## GEF1 Anion/proton exchange transporter GEF1, Saccharomyces cerevisiae [P37020]

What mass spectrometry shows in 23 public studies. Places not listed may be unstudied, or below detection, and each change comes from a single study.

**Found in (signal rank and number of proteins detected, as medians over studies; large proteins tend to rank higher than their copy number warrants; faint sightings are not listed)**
- cultured cells	no. 2200 of 3700 (17 studies, middle half 1600 to 2700)

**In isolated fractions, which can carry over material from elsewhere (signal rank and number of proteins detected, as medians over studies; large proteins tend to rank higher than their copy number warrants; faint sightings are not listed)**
- cultured cells, ER membranes, Elo3 immunoisolation	no. 400 of 2100 (1 study)
- cultured cells, ER membranes, Rtn1 immunoisolation	no. 420 of 2300 (1 study)
- cultured cells, carbonate-washed membranes	no. 560 of 2900 (1 study)
- cultured cells, 24,000 g pellet	no. 800 of 3400 (1 study)
- cultured cells, 12,000 g pellet	no. 980 of 3600 (1 study)

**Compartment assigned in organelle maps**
- Golgi apparatus	yeast cells

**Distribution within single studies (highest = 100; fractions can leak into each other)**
- fractions of cultured cells: carbonate-washed membranes 100, ER membranes, Rtn1 immunoisolation 96, crude membranes 45, whole 26
- fractions of cultured cells: 24,000 g pellet 100, 12,000 g pellet 83, 6,000 g pellet 37, 78,000 g pellet 33, down to 3,000 g pellet 23

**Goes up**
- tunicamycin (4 h) vs untreated [wild-type Saccharomyces cerevisiae cells grown in SCD medium]: 1.7× (n=4)
- vps1 deletion vs wild type [vacuoles isolated from Saccharomyces cerevisiae cells]: 2.4× (n=3)

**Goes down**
- desiccated and rehydrated soluble fraction vs total lysate [clarified lysate of Saccharomyces cerevisiae BY4742 cells from log-phase culture]: 1.7× (n=3)

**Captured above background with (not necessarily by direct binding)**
- Mcm4-GFP pull-down vs untagged control, both untreated [GFP-trap pull-downs from Saccharomyces cerevisiae W303 cells]: quantified only in Mcm4-GFP, untreated (n=4)
- ALFA-tagged Lcb1 lacking transmembrane helix 1 pull-down vs untagged control pull-down [anti-ALFA pull-downs from Saccharomyces cerevisiae cells]: 3.4× (n=3)

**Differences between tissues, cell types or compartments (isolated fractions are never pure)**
- Elo3-isolated ER membranes vs whole cell lysate [Saccharomyces cerevisiae cells expressing Elo3 bait grown in SCD complete medium]: 11× higher (n=3)
- Rtn1-isolated ER membranes vs whole cell lysate [Saccharomyces cerevisiae cells expressing Rtn1 bait grown in SCD complete medium]: 10× higher (n=3)

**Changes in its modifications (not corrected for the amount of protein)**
- S50 phosphorylation (P37020): nitrogen starvation vs exponential growth, wild type [Saccharomyces cerevisiae wild-type cells grown in synthetic dextrose complete medium]: 2.2× higher (n=6)